# Uncharacterized protein (MYO9B), Cavia porcellus

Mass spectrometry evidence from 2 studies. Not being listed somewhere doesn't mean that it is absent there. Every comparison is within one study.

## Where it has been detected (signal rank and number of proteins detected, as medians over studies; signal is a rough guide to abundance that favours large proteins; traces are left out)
choroid [rank 2300 of 6700 (1 study)]
sclera [rank 2700 of 6100 (1 study)]

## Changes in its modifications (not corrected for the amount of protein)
S1304 phosphorylation (XP_003464230.2): aortic constriction plus isoproterenol heart failure vs sham control — left ventricle free wall of guinea pig hearts — 1.8x higher (n=4)